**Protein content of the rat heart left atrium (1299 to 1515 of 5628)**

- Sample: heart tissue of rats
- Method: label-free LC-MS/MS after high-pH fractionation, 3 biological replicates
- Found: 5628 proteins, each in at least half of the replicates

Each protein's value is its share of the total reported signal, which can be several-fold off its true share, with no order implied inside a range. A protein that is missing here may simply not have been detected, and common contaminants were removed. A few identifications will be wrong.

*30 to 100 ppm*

| gene name | description |
| --- | --- |
| "SEPT10" | septin 9 |
| "SEPT9" | septin 8 |
| Abcc9 | ATP-binding cassette, subfamily C (CFTR/MRP), member 9 |
| Abce1 | ATP-binding cassette, subfamily E (OABP), member 1 |
| Acaa1b | acetyl-CoA acyltransferase 1 |
| Acox1 | Peroxisomal acyl-coenzyme A oxidase 1 |
| Acss2 | acyl-CoA synthetase short-chain family member 2 |
| Adk | adenosine kinase |
| Ago2 | argonaute RISC catalytic component 2 |
| Agpat4 | 1-acyl-sn-glycerol-3-phosphate acyltransferase delta |
| Akap1 | A kinase (PRKA) anchor protein 1 |
| Akap12 | A-kinase anchor protein 12 |
| Akr1c9 | 3-alpha-hydroxysteroid dehydrogenase |
| Alpk3 | alpha-kinase 3 |
| Ankrd1 | ankyrin repeat domain 1 |
| Ap3b1 | adaptor-related protein complex 3, beta 1 subunit |
| Ap3d1 | adaptor-related protein complex 3, delta 1 subunit |
| Apaf1 | Apoptotic protease-activating factor 1 |
| Apoc2 | Apolipoprotein C-II |
| Arl3 | ADP-ribosylation factor-like 3 |
| Arl8b | ADP-ribosylation factor-like 8B |
| Arpc1b | actin related protein 2/3 complex, subunit 1B |
| Arpc3 | actin related protein 2/3 complex, subunit 3 |
| Asmtl | acetylserotonin O-methyltransferase-like |
| Atad3a | ATPase family AAA domain-containing protein 3A |
| Atl2 | atlastin GTPase 2 |
| Atl3 | atlastin GTPase 3 |
| Atp5mpl | ATP synthase subunit ATP5MPL, mitochondrial |
| Atp6v1h | ATPase, H+ transporting, lysosomal V1 subunit H |
| B2m | Beta-2-microglobulin |
| Bag2 | Bcl2-associated athanogene 2 |
| Bcap31 | B-cell receptor-associated protein 31 |
| Bcs1l | BC1 (ubiquinol-cytochrome c reductase) synthesis-like |
| Btf3l4 | basic transcription factor 3-like 4 |
| Cab39 | calcium binding protein 39 |
| Cad | carbamoyl-phosphate synthetase 2, aspartate transcarbamylase, and dihydroorotase |
| Capzb | capping protein (actin filament) muscle Z-line, beta |
| Car3 | carbonic anhydrase 3 |
| Cav3 | Caveolin-3 |
| Cd59 | CD59 glycoprotein |
| Cdc37 | cell division cycle 37 |
| Cep192 | SEH1-like (S. cerevisiae |
| Clic5 | chloride intracellular channel 5 |
| Clpb | ClpB caseinolytic peptidase B homolog (E. coli) |
| Clpp | caseinolytic mitochondrial matrix peptidase proteolytic subunit |
| Clpx | ATP-dependent clpX-like chaperone, mitochondrial |
| Cnpy2 | canopy FGF signaling regulator 2 |
| Copg2 | coatomer protein complex, subunit gamma 2 |
| Cops7a | COP9 signalosome subunit 7A |
| Coro1a | Coronin-1A |
| Cox17 | COX17 cytochrome c oxidase copper chaperone |
| Cox6a2 | cytochrome c oxidase subunit VIa polypeptide 2 |
| Cpd | carboxypeptidase D |
| Cttn | cortactin |
| Dcps | decapping enzyme, scavenger |
| Ddx17 | DEAD (Asp-Glu-Ala-Asp) box helicase 17 |
| Ddx6 | DEAD (Asp-Glu-Ala-Asp) box helicase 6 |
| Dguok | deoxyguanosine kinase |
| Dnajb4 | DnaJ (Hsp40) homolog, subfamily B, member 4 |
| Dpp4 | dipeptidylpeptidase 4 |
| Dpp7 | Dipeptidyl peptidase 2 |
| Dync1li2 | Cytoplasmic dynein 1 light intermediate chain 2 |
| Dynlrb1 | dynein light chain roadblock-type 1 |
| Ecm1 | extracellular matrix protein 1 |
| Efhd2 | EF-hand domain-containing protein D2 |
| Eif1 | eukaryotic translation initiation factor 1 |
| Eif3d | Eukaryotic translation initiation factor 3 subunit D |
| Eif3i | eukaryotic translation initiation factor 3, subunit I |
| Eif4a3 | Eukaryotic initiation factor 4A-III |
| Eif4h | eukaryotic translation initiation factor 4H |
| Elavl1 | ELAV-like protein 1 |
| Emc1 | ER membrane protein complex subunit 1 |
| Enpep | glutamyl aminopeptidase |
| ENSRNOG00000046585 | Protein Chmp4b |
| ENSRNOG00000049304 |  |
| ENSRNOG00000050436 | myosin light polypeptide 6-like |
| Epb41l1 | erythrocyte membrane protein band 4.1-like 1 |
| Epb41l3 | erythrocyte membrane protein band 4.1-like 3 |
| Epb42 | erythrocyte membrane protein band 4.2 |
| Epha4 | Eph receptor A4 |
| Eps15l1 | epidermal growth factor receptor pathway substrate 15-like 1 |
| F12 | coagulation factor XII (Hageman factor) |
| F9 | coagulation factor IX |
| Fam210a | Protein FAM210A |
| Fam49b | family with sequence similarity 49, member B |
| Farsa | Phenylalanine--tRNA ligase alpha subunit |
| Fnbp1 | formin binding protein 1 |
| Fry | furry homolog (Drosophila) |
| Fubp1 | far upstream element (FUSE) binding protein 1 |
| Glrx5 | glutaredoxin 5 |
| Gls | glutaminase |
| Gmfb | glia maturation factor, beta |
| Gmppb | GDP-mannose pyrophosphorylase B |
| Gpd2 | glycerol-3-phosphate dehydrogenase 2, mitochondrial |
| Gpx6 | glutathione peroxidase 6 |
| Gss | Glutathione synthetase |
| Gstm1 | glutathione S-transferase mu 1 |
| Hddc3 | HD domain containing 3 |
| Hectd1 | HECT domain containing E3 ubiquitin protein ligase 1 |
| Hip1 | huntingtin interacting protein 1 |
| Iah1 | isoamyl acetate-hydrolyzing esterase 1 homolog (S. cerevisiae) |
| Iba57 | IBA57, iron-sulfur cluster assembly homolog (S. cerevisiae) |
| Ipo9 | importin 9 |
| Isca2 | iron-sulfur cluster assembly 2 |
| Isoc2b | isochorismatase domain containing 2b |
| Itga2b | integrin, alpha 2B |
| Itga6 | integrin, alpha 6 |
| Klc1 | Kinesin light chain 1 |
| Klhl31 | kelch-like family member 31 |
| Kyat3 | cysteine conjugate-beta lyase 2 |
| Lamp1 | lysosomal-associated membrane protein 1 |
| Lasp1 | LIM and SH3 domain protein 1 |
| Ldhd | lactate dehydrogenase D |
| Lmnb2 | lamin B2 |
| LOC652956 | Uncharacterized protein |
| LOC688948 | ribosomal protein S26 |
| Lrba | LPS-responsive vesicle trafficking, beach and anchor containing |
| Ltbp4 | latent transforming growth factor beta binding protein 4 |
| Lypla1 | lysophospholipase I |
| Man2c1 | mannosidase, alpha, class 2C, member 1 |
| Maob | Amine oxidase [flavin-containing] B |
| Mapre1 | microtubule-associated protein, RP/EB family, member 1 |
| Mat2a | rCG56483-like |
| Me1 | malic enzyme 1, NADP(+)-dependent, cytosolic |
| Memo1 | Protein MEMO1 |
| Mfap5 | microfibrillar associated protein 5 |
| MGC94207 | similar to RIKEN cDNA C030006K11 |
| Myoz2 | myozenin 2 |
| Naa15 | N(alpha)-acetyltransferase 15, NatA auxiliary subunit |
| Ndufaf4 | NADH dehydrogenase (ubiquinone) complex I, assembly factor 4 |
| Ndufb6 | NADH dehydrogenase (ubiquinone) 1 beta subcomplex, 6 |
| Ndufv3 | NADH dehydrogenase [ubiquinone] flavoprotein 3, mitochondrial |
| Nid2 | Nidogen-2 |
| Nln | neurolysin (metallopeptidase M3 family) |
| Nme1 | NME/NM23 nucleoside diphosphate kinase 1 |
| Nploc4 | nuclear protein localization 4 homolog (S. cerevisiae) |
| Nt5e | 5 nucleotidase, ecto |
| Ogn | mimecan-like |
| Ogt | O-linked N-acetylglucosamine (GlcNAc) transferase |
| Palm | Paralemmin-1 |
| Pcyox1 | prenylcysteine oxidase 1 |
| Pfdn1 | prefoldin subunit 1 |
| Pgm3 | phosphoglucomutase 3 |
| Pgrmc2 | Membrane-associated progesterone receptor component 2 |
| Phkb | phosphorylase kinase, beta |
| Picalm | phosphatidylinositol binding clathrin assembly protein |
| Pin1 | similar to PIN1-like protein |
| Plin3 | perilipin 3 |
| Plxnb2 | plexin B2 |
| Pnpo | Pyridoxine-5'-phosphate oxidase |
| Por | P450 (cytochrome) oxidoreductase |
| Ppp1r12a | protein phosphatase 1, regulatory subunit 12A |
| Ppp1r12c | protein phosphatase 1, regulatory subunit 12C |
| Ppp3ca | Protein phosphatase 3 catalytic subunit alpha |
| Prepl | prolyl endopeptidase-like |
| Prkab1 | 5'-AMP-activated protein kinase subunit beta-1 |
| Prkag1 | protein kinase, AMP-activated, gamma 1 non-catalytic subunit |
| Prosc | proline synthetase co-transcribed homolog (bacterial) |
| Prpf19 | pre-mRNA processing factor 19 |
| Prune1 | Exopolyphosphatase PRUNE1 |
| Ptcd3 | Pentatricopeptide repeat domain 3 |
| Ptpa | protein phosphatase 2A activator, regulatory subunit 4 |
| Rab3gap2 | RAB3 GTPase activating protein subunit 2 |
| Rala | v-ral simian leukemia viral oncogene homolog A (ras related) |
| Ranbp1 | similar to hypothetical protein A |
| Rbpms | RNA-binding protein with multiple splicing |
| RGD1560633 | similar to 60S ribosomal protein L27a |
| RGD1561252 | similar to Ubiquitin carboxyl-terminal hydrolase isozyme L3 (Ubiquitin thiolesterase L3) |
| RGD1564420 | similar to Hypothetical protein MGC31278 |
| Rnpep | arginyl aminopeptidase (aminopeptidase B) |
| Rock1 | Rho-associated coiled-coil containing protein kinase 1 |
| Rpl24 | Large ribosomal subunit protein eL24 |
| Rps24 | ribosomal protein S24-like |
| Rps6ka3 | ribosomal protein S6 kinase polypeptide 3 |
| Rtcd1 | RNA terminal phosphate cyclase domain 1 |
| S100a1 | S100 calcium binding protein A1 |
| S100a11 | Protein S100-A11 |
| Sbk2 | Serine/threonine-protein kinase SBK2 |
| Scamp3 | secretory carrier membrane protein 3 |
| Scpep1 | serine carboxypeptidase 1 |
| Sec13 | SEC13 homolog (S. cerevisiae) |
| Sec23ip | SEC23 interacting protein |
| Set | protein kinase N3 |
| Sf3a1 | splicing factor 3a, subunit 1 |
| Sf3b1 | splicing factor 3b, subunit 1 |
| Sh3bgr | SH3 domain binding glutamate-rich protein |
| Sirt5 | NAD-dependent protein deacylase sirtuin-5, mitochondrial |
| Skp1 | S-phase kinase-associated protein 1 |
| Snrpd1 | small nuclear ribonucleoprotein D1 |
| Snrpd2 | small nuclear ribonucleoprotein D2 polypeptide |
| Spg7 | spastic paraplegia 7 homolog (human) |
| Spr | Sepiapterin reductase |
| Spryd7 | SPRY domain-containing protein 7 |
| Srsf1 | serine/arginine-rich splicing factor 1 |
| Ssbp1 | single-stranded DNA binding protein 1, mitochondrial |
| Strn3 | striatin, calmodulin binding protein 3 |
| Sumo3 | small ubiquitin-like modifier 3 |
| Syt1 | Synaptotagmin-1 |
| Tacc2 | transforming, acidic coiled-coil containing protein 2 |
| Tars2 | threonyl-tRNA synthetase 2, mitochondrial (putative) |
| Tbc1d4 | TBC1 domain family, member 4 |
| Tecr | Very-long-chain enoyl-CoA reductase |
| Tfg | protein TFG-like |
| Tfrc | Transferrin receptor protein 1 |
| Tmem38a | transmembrane protein 38a |
| Tmx3 | thioredoxin-related transmembrane protein 3 |
| Tnpo1 | transportin 1 |
| Trnt1 | CCA tRNA nucleotidyltransferase 1, mitochondrial-like |
| Trove2 | TROVE domain family, member 2 |
| Ttc38 | tetratricopeptide repeat domain 38 |
| Tubb1 | tubulin, beta 1 class VI |
| Uap1l1 | UDP-N-acteylglucosamine pyrophosphorylase 1-like 1 |
| Uba6 | ubiquitin-like modifier activating enzyme 6 |
| Usp47 | ubiquitin specific peptidase 47 |
| Usp7 | ubiquitin specific peptidase 7 (herpes virus-associated) |
| Vsnl1 | Visinin-like protein 1 |
| Zbed5 | zinc finger, BED-type containing 5 |